**Staphylococcus aureus Hydrolase_4 domain-containing protein (SAOUHSC_00417)**

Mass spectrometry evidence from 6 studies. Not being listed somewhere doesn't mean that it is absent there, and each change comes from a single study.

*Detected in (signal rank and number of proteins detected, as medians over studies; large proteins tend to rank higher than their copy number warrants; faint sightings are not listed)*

- cultured cells  #680 of 1600 (4 studies, 620 to 840)

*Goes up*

- monensin-resistant mutant 2 vs susceptible parent strain [Staphylococcus aureus USA300 JE2 strains grown in Mueller-Hinton broth]: 1.9× (n=2)
- monensin-resistant mutant 3 vs susceptible parent strain [Staphylococcus aureus USA300 JE2 strains grown in Mueller-Hinton broth]: 2.1× (n=2)
- monensin-resistant mutant 4 vs susceptible parent strain [Staphylococcus aureus USA300 JE2 strains grown in Mueller-Hinton broth]: 2× (n=2)
- 3.13 µM I16 vs DMSO, stationary phase [Staphylococcus aureus NCTC 8325 cultures in stationary growth phase]: 1.8× (n=3)

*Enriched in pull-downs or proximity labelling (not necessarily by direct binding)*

- MpPPyneOX probe pull-down vs DMSO control pull-down [streptavidin pull-downs of desthiobiotin-clicked proteins from Staphylococcus aureus NCTC 8325 cells]: 2.6× (n=3)
- iBynePOX probe pull-down vs DMSO control pull-down [streptavidin pull-downs of desthiobiotin-clicked proteins from Staphylococcus aureus NCTC 8325 cells]: 2.1× (n=3)